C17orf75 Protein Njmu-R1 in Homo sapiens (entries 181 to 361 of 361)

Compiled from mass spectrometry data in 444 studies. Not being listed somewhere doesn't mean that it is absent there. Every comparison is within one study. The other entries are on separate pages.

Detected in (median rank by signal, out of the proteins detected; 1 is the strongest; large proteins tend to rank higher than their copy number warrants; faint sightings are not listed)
• SK-BR-3 cells [no. 3400 of 5600 (1 study)]
• iPSC-derived midbrain dopaminergic neurons [no. 3800 of 6800 (2 studies)]
• lung microvascular endothelial cells [no. 3100 of 4600 (1 study)]
• SaOS-2 cells [no. 3400 of 5400 (2 studies, 2500 to 4300)]
• valve interstitial cells [no. 4000 of 7600 (1 study)]
• mesenchymal stem cells [no. 3700 of 6300 (1 study)]
• HepG2 cells [no. 4200 of 8000 (10 studies, middle half 3600 to 4300)]
• HUVEC [no. 4300 of 8500 (3 studies, 3600 to 4600)]
• colorectal cancer organoids [no. 3700 of 6300 (2 studies)]
• AML cells [no. 3500 of 5700 (1 study)]
• ARPE-19 cells [no. 4300 of 8300 (1 study)]
• aortic endothelial cells [no. 4400 of 8600 (1 study)]
• placenta barrier model [no. 4000 of 7000 (1 study)]
• K562 cells [no. 4000 of 7200 (10 studies, middle half 3500 to 4300)]
• lung [no. 4700 of 9800 (2 studies, 4600 to 4800)]
• cerebral organoids [no. 4100 of 7300 (2 studies, 3400 to 4700)]
• breast tumor [no. 3900 of 6700 (1 study)]
• PC-3 cells [no. 4100 of 7500 (5 studies, 3800 to 5000)]
• jejunal enteroids [no. 3900 of 6700 (1 study)]
• fibroblasts (Homo sapiens with Human betaherpesvirus 5) [no. 4000 of 6900 (1 study)]
• fibroblasts [no. 4000 of 7000 (2 studies, 3800 to 4200)]
• induced hepatocytes [no. 3700 of 5900 (1 study)]
• Ramos cells [no. 3900 of 6700 (2 studies, 3500 to 4300)]
• MV4-11 cells [no. 4100 of 7400 (3 studies, 4100 to 4700)]
• MRC-5 cells [no. 3700 of 5900 (1 study)]
• embryoid bodies [no. 4100 of 7200 (1 study)]
• prostate cancer cells [no. 4400 of 8400 (2 studies, 4000 to 4800)]
• induced pluripotent stem cells [no. 4200 of 7600 (6 studies, 3700 to 6100)]
• LNCaP AI cells [no. 4000 of 6700 (1 study)]
• skin organoid epidermis [no. 4100 of 7100 (1 study)]
• differentiated neural progenitor cells [no. 3700 of 5900 (1 study)]
• lung endothelial cells [no. 4500 of 8500 (1 study)]
• glioblastoma cells [no. 4500 of 8700 (2 studies, 3900 to 5100)]
• fibroblasts (Homo sapiens with Murine respirovirus) [no. 4100 of 7300 (1 study)]
• PSN1 cells [no. 4600 of 8900 (1 study)]
• NCI-H2030 cells [no. 3800 of 6200 (1 study)]
• Panc-1 cells [no. 4000 of 6800 (4 studies, 1800 to 4700)]
• brain endothelial cells [no. 4500 of 8500 (1 study)]
• BJ-5ta cells [no. 3900 of 6400 (1 study)]
• BE(2)-C cells [no. 4200 of 7400 (1 study)]
• peripheral blood mononuclear cells [no. 3800 of 6100 (4 studies, 3600 to 4500)]
• DAOY cells [no. 3800 of 5900 (2 studies, 3100 to 4400)]
• TEX cells [no. 4000 of 6800 (1 study)]
• liver endothelial cells [no. 4500 of 8400 (1 study)]
• Panc 10.05 cells [no. 3600 of 5500 (1 study)]
• IMR-90 cells [no. 4300 of 7500 (1 study)]
• DU145 cells [no. 3900 of 6200 (2 studies, 3700 to 4100)]
• MRC-5 cells (Homo sapiens with Simian adenovirus Y25 with Severe acute respiratory syndrome coronavirus 2) [no. 3800 of 5900 (1 study)]
• AsPC-1 cells [no. 3600 of 5300 (2 studies, 2700 to 4500)]
• pancreatic tumor [no. 4500 of 8200 (2 studies, 4300 to 4800)]
• low-grade serous ovarian carcinoma cell lines [no. 3700 of 5500 (1 study)]
• ovarian tumor [no. 4700 of 8900 (1 study)]
• iPSC-derived cardiomyocytes [no. 4600 of 8600 (2 studies, 3400 to 5900)]
• peripheral blood leukemia cells [no. 3800 of 5800 (1 study)]
• Caco-2 cells [no. 4200 of 7100 (2 studies, 3900 to 4500)]
• cardiac endothelial cells [no. 4600 of 8400 (1 study)]
• skin tumor [no. 4100 of 6500 (1 study)]
• RS4;11 cells [no. 3900 of 5800 (1 study)]
• cultured cancer cells [no. 4600 of 8300 (1 study)]
• liver [no. 4200 of 6900 (2 studies, 3200 to 5200)]
• THP-1 cells [no. 3900 of 5900 (1 study)]
• MIA PaCa-2 cells [no. 4100 of 6500 (4 studies, 3500 to 5200)]
• bone marrow mesenchymal stromal cells [no. 3900 of 5800 (1 study)]
• Huh7 cells (Homo sapiens with SARS coronavirus) [no. 4100 of 6500 (1 study)]
• RKO cells [no. 4300 of 7000 (1 study)]
• iPSC-derived neurons [no. 4400 of 7500 (4 studies, 2900 to 5200)]
• pancreatic cancer cells [no. 4300 of 7000 (2 studies, 4000 to 4600)]
• kidney endothelial cells [no. 4800 of 8500 (1 study)]
• SK-N-BE(2) cells (Homo sapiens with Human alphaherpesvirus 3) [no. 3900 of 5600 (1 study)]
• colorectal tumor [no. 4600 of 8000 (2 studies, 4000 to 5200)]
• LPS141 cells [no. 4200 of 6600 (1 study)]
• HMy2.C1R cells [no. 4600 of 7700 (1 study)]
• SKOV3-IP1 cells [no. 4100 of 6300 (1 study)]
• OECM-1 cells [no. 4300 of 6700 (1 study)]
• NCI-H292 cells [no. 4100 of 6000 (1 study)]
• SK-MEL-28 cells [no. 5500 of 11000 (1 study)]
• iPSC-derived neuronal cells [no. 4600 of 7600 (1 study)]
• HPAC cells [no. 4200 of 6100 (1 study)]
• intestinal organoid monolayers (Homo sapiens with microbial community) [no. 4200 of 6300 (1 study)]
• bone marrow plasma cells [no. 4100 of 5900 (1 study)]
• OVCAR-8 cells [no. 4200 of 6300 (2 studies, 4200 to 4300)]
• Mast97 cells [no. 5000 of 8700 (1 study)]
• iPSC-derived astrocytes (Homo sapiens with JC polyomavirus) [no. 4700 of 7600 (1 study)]
• blood outgrowth endothelial cells [no. 4900 of 8300 (1 study)]
• Caco-2 cells (Homo sapiens with Severe acute respiratory syndrome coronavirus 2) [no. 4700 of 7400 (1 study)]
• pericytes (Homo sapiens with Human immunodeficiency virus 1 with Severe acute respiratory syndrome coronavirus 2) [no. 4400 of 6500 (1 study)]
• synovial membrane [no. 4600 of 7000 (1 study)]
• iPSC-derived macrophages [no. 5200 of 9100 (1 study)]
• trophectoderm-like cells [no. 5100 of 8600 (1 study)]
• iPSC-derived midbrain progenitor cells [no. 4500 of 6700 (1 study)]
• iPSC-derived neural cells [no. 5100 of 8300 (1 study)]
• CD8+ CAR-T cells [no. 4400 of 6400 (1 study)]
• LP-1 cells [no. 5000 of 8100 (1 study)]
• hESC-derived organoids [no. 4700 of 7200 (1 study)]
• pericytes [no. 4500 of 6500 (1 study)]
• KM12 cells [no. 4600 of 6700 (1 study)]
• KBM-7 cells [no. 4900 of 7500 (1 study)]
• colon goblet cells [no. 4600 of 6800 (1 study)]
• KCNR cells [no. 5200 of 8700 (1 study)]
• CD4+ T cells [no. 5000 of 7700 (2 studies, 4700 to 5200)]
• prefrontal cortex [no. 5200 of 8500 (1 study)]
• induced neurons [no. 5000 of 7600 (3 studies, 4400 to 5900)]
• CD34+ hematopoietic stem/progenitor cells [no. 4800 of 7000 (1 study)]
• OPM-2 cells [no. 5200 of 8100 (1 study)]
• BLM cells [no. 5100 of 7700 (1 study)]
• giant cell tumor of bone cells [no. 4900 of 7000 (1 study)]
• T-REx-293 cells [no. 5500 of 8900 (1 study)]
• bone marrow mesenchymal stem cells [no. 4900 of 7100 (1 study)]
• iPSC-derived dopaminergic neurons [no. 5500 of 8800 (1 study)]
• lentoid bodies [no. 5500 of 8700 (1 study)]
• breast [no. 5100 of 7300 (1 study)]
• NCI-H1975 cells [no. 5300 of 7900 (1 study)]
• colon organoids [no. 5200 of 7400 (1 study)]
• MAST109 cells [no. 5600 of 8700 (1 study)]
• SK-MEL-2 cells [no. 5400 of 8000 (1 study)]
• SK-MEL-147 cells [no. 5500 of 8000 (1 study)]
• endothelial colony forming cells [no. 5700 of 8300 (1 study)]
• head and neck squamous cell carcinoma tumor [no. 6400 of 9200 (1 study)]

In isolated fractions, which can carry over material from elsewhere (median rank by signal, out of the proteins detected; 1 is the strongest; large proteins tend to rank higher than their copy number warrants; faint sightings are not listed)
• A549 cells, late endosomes (Homo sapiens with Influenza A virus) [no. 980 of 7200 (1 study)]
• fibroblasts, organelles [no. 1400 of 6700 (1 study)]
• fibroblasts, organelles (Homo sapiens with Murine respirovirus) [no. 1400 of 6700 (1 study)]
• brain white matter, myelin [no. 1200 of 4600 (1 study)]
• A549 cells, early endosomes (Homo sapiens with Influenza A virus) [no. 1700 of 7400 (1 study)]

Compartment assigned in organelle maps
• nucleus (UniProt gives Golgi and cytoplasmic vesicle) [CFBE41o- cells]

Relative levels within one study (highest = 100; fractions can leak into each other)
• LCC2 cells 100, HCC1937 cells 89, HCC1954 cells 86, HCC70 cells 83, down to HCC1187 cells 43
• T47D cells 100, MDA-MB-157 cells 78, SUM149PT cells 70, HCC38 cells 67, down to HCC1143 cells 48
• HCC1599 cells 100, MDA-MB-231 cells 84, MDA-MB-453 cells 79, HCC1937 cells 77, down to BT-549 cells 50
• HT-29 cells 100, induced pluripotent stem cells 41, RKO cells 37
• SK-MEL-1 cells 100, A375 cells 78, SH-4 cells 58, RPMI-7951 cells 45, down to SK-MEL-3 cells 17
• TT cells 100, COR-L24 cells 68, SU.86.86 cells 43, KYSE-270 cells 38
• GAMG cells 100, LNCaP cells 54, HEK293 cells 45, MCF7 cells 34, down to K562 cells 12

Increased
• 22Rv1 prostate cancer cells vs benign RWPE-1 cells, both in MEM, in human 22Rv1 prostate cancer cells vs human RWPE-1 benign prostate epithelial cells: 1.7-fold (n=3)
• BT-549 triple-negative breast cancer cells vs non-tumorigenic MCF-10A cells, in human BT-549 breast cancer cells vs human MCF-10A breast epithelial cells: 4-fold (n=9)
• SARS-CoV-2 infection (24 h) vs mock, in human Calu-3 cells: 1.4-fold (n=3)
• p62 knockdown vs control shRNA, in cultured human cancer cells carrying mutant p53 R273H: 2.2-fold (n=2)
• p53 and p62 double knockdown vs control shRNA, in cultured human cancer cells carrying mutant p53 R273H: 2.3-fold (n=2)
• rosiglitazone vs solvent control, in adipocytes differentiated in culture from stromal vascular fraction cells of human subcutaneous adipose tissue: 2-fold (n=7)
• HCMV infection (48 h) vs mock, in ZAP knockout cells, in human HFF-1 foreskin fibroblasts: 1.7-fold (n=4)
• ATG12 knockout vs wild type, in human H9 embryonic stem cell-derived induced neurons at day 20 of differentiation: 1.5-fold (n=4)
• day 7 of neuronal induction vs undifferentiated iPSCs, in human iPSC-derived cells carrying doxycycline-inducible NGN2, cultured feeder-free: 1.7-fold (n=3)
• day 14 of neuronal induction vs undifferentiated iPSCs, in human iPSC-derived cells carrying doxycycline-inducible NGN2, cultured feeder-free: 1.8-fold (n=3)
• day 17 of differentiation vs day 0, in human induced pluripotent stem cells differentiated into keratinocytes in culture: 1.7-fold (n=5)
• day 3 vs day 0 of doxycycline-induced NGN3 differentiation, in human NGN3-inducible iPSC-derived neurons (NGN3m line) differentiated in culture: quantified only in Day 3 (n=3)
• hypoxia (1% O2, 48 h) then 5-day normoxic recovery vs normoxia at day 25, in iPSC-derived kidney organoids at day 25 of differentiation: 2.2-fold (n=4)
• LNCaP prostate cancer cells vs benign RWPE-1 cells, both in MEM, in human LNCaP prostate cancer cells vs human RWPE-1 benign prostate epithelial cells: 1.8-fold (n=3)
• MDA-MB-231 triple-negative breast cancer cells vs non-tumorigenic MCF-10A cells, in human MDA-MB-231 breast cancer cells vs human MCF-10A breast epithelial cells: 7.8-fold (n=9)

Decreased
• osteogenic induction for 14 days vs growth medium (day 0), mock control cells, in human ASC/TERT1 adipose-derived mesenchymal stem cells carrying an empty vector: 2-fold (n=3)
• osteogenic induction for 14 days vs growth medium (day 0), control shRNA cells, in human ASC/TERT1 adipose-derived mesenchymal stem cells carrying a control shRNA vector: 1.6-fold (n=3)
• palbociclib (7 days) vs DMSO, in serum-containing medium, in human MDA-MB-231 breast cancer cells: 1.3-fold (n=2)
• day 10 vs day 1 of differentiation, without IGF1, in primary human myotubes differentiated in culture from skeletal muscle myoblasts in serum-free medium: 3.4-fold (n=4)
• day 10 vs day 1 of differentiation, with IGF1, in primary human myotubes differentiated in culture from skeletal muscle myoblasts in serum-free medium: 6.2-fold (n=4)
• palbociclib alone (enlarged) vs palbociclib plus Torin1 for 6 days, in human RPE1 cells arrested in G1 with palbociclib: 1.3-fold (n=3)
• temozolomide for 6 days vs untreated, in human U251 glioblastoma cells under continuous temozolomide treatment: 2-fold (n=5)
• CPSF6 knockdown vs non-silencing control, both at 32 °C, in human U-2 OS osteosarcoma cells: quantified only in control 32 °C (n=4)
• reconditioning with whole blood vs decellularized, in tissue-engineered human veins: 1.5-fold (n=15)

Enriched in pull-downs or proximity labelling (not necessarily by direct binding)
• PIH1D1 BioID vs EGFP BioID, with FBS, in streptavidin pull-downs of BioID-labelled proteins from human Flp-In T-REx 293 cells: quantified only in PIH1D1 FBS (n=3)
• anti-ADAR1 IP vs IgG IP, in anti-ADAR1 pull-downs from human Flp-In T-REx 293 cells vs anti-IgG pull-downs from human Flp-In T-REx 293 cells: quantified only in ADAR1 IP (n=6)
• HA-GABARAP-L2 WT pull-down vs HA-only control, in anti-HA pull-downs from human HEK293T cells: quantified only in GABARAP-L2 WT (n=3)
• FLAG-GABARAPL1 pull-down vs control, in anti-FLAG pull-downs from human HEK293T cells: quantified only in GABARAPL1 WT (n=2)
• Flag-UBL3 pull-down vs Flag empty vector, in anti-FLAG pull-downs from human MDA-MB-231 cells: quantified only in Flag-UBL3 (n=3)

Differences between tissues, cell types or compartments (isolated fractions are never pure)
• late vs early endosomes, infected without amphotericin B, in Homo sapiens A549 cells: 2.1-fold higher (n=3)
• nucleus vs cytosol, resting cells, in Homo sapiens CD4+ T cells: 2.3-fold lower (n=3)
• membrane/organelle fraction vs cytosol, resting cells, in Homo sapiens CD4+ T cells: 1.5-fold lower (n=3)
• nuclear fraction vs cytoplasmic fraction, in Homo sapiens HEK293F cells: 2-fold lower (n=4)
• HLE cells vs PH5CH hepatocytes, in Homo sapiens: 1.5-fold lower (n=3)
• HT-29 cells vs iPSCs, in Homo sapiens: 2.3-fold higher (n=3)

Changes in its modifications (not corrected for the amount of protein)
• S18 phosphorylation (Q9HAS0): hypoxia and glucose deprivation vs normoxia and glucose-replete, in human 5637 bladder cancer cells: 1.7-fold higher (n=3)
• S18 phosphorylation (Q9HAS0): CT45 siRNA vs control siRNA, carboplatin, in human 59M ovarian cancer cells: 1.7-fold lower (n=4)
• S18 phosphorylation (Q9HAS0): activation for 15 min vs unstimulated, in human Jurkat T cells: 1.9-fold lower (n=3)
• S18 phosphorylation (Q9HAS0): cisplatin for 24 h vs untreated, V5-CT45 cells, in human OVCAR5 ovarian cancer cells: 1.8-fold higher (n=4)
• S18 phosphorylation (Q9HAS0): DYRK1B-SFB overexpression (doxycycline, 36 h) vs DYRK1B control line, in human RPE1 epithelial cells: 1.3-fold higher (n=2)
• S18 phosphorylation (J9JIC5): SCF (30 min) vs untreated, in human skin-derived mast cells cultured from skin: 1.9-fold lower (n=3)
• S18 phosphorylation (J9JIC5): SCF (30 min) vs untreated, in human skin-derived mast cells cultured from foreskin tissue: 1.9-fold lower (n=3)
• S18 and/or S24 phosphorylation (Q9HAS0): 2 µM rosiglitazone vs solvent control, in differentiated human SGBS adipocytes at day 12: 2.5-fold higher (n=4)
• S18 and/or S24 phosphorylation (Q9HAS0): differentiated adipocytes (solvent) vs preadipocytes, in differentiated human SGBS adipocytes at day 12 vs human SGBS preadipocytes: 2.1-fold lower (n=4)
• S19 phosphorylation (Q9HAS0): cisplatin for 24 h vs untreated, V5 control cells, in human OVCAR5 ovarian cancer cells: 4-fold higher (n=4)
• S19 phosphorylation (Q9HAS0): cisplatin for 24 h vs untreated, V5-CT45 cells, in human OVCAR5 ovarian cancer cells: 3.2-fold higher (n=4)
• S395 phosphorylation (J9JIC5): DYRK1A(WT)-SFB overexpression vs parental, in human RPE-1 retinal pigment epithelial cells: 1.7-fold lower (n=4)
• S395 phosphorylation (J9JIC5): kinase-dead DYRK1A(K188R)-SFB vs wild-type DYRK1A-SFB overexpression, in human RPE-1 retinal pigment epithelial cells: 1.5-fold higher (n=4)
• S8 phosphorylation (Q9HAS0): HBSS starvation (1 h) vs fed DMEM, in human A549 cells: 1.7-fold higher (n=6)
• S8 phosphorylation (Q9HAS0): 10% serum (10 min) vs untreated, in human cardiac myocytes (HCM) in culture: 2.7-fold higher (n=4)